Title: Brain metabolites in adult zebrafish after antimicrobial depletion of the gut microbiota

Adult zebrafish were kept in autoclaved water with or without a cocktail of penicillin, streptomycin, kanamycin, ampicillin and amphotericin B to deplete the gut microbiota, and whole brains were then extracted for polar metabolites. A targeted panel of compounds was read out by HILIC mass spectrometry in positive ion mode. The study behind this work links loss of gut bacteria to altered sugar handling and fatty liver.

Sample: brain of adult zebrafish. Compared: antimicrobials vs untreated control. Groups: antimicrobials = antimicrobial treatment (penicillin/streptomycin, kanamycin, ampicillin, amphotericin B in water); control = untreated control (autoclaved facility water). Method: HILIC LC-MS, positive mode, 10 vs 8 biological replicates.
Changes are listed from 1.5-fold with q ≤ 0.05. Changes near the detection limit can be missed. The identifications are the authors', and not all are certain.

Of 32 compounds compared, none was higher and 1 lower in “antimicrobials” than in “control”.

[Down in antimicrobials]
Molecule	Fold
Citrulline	1.9×

Citrulline is largely made from glutamine and other precursors in the gut, so its fall in brain tissue fits a systemic effect of altered intestinal metabolism rather than a brain-specific change.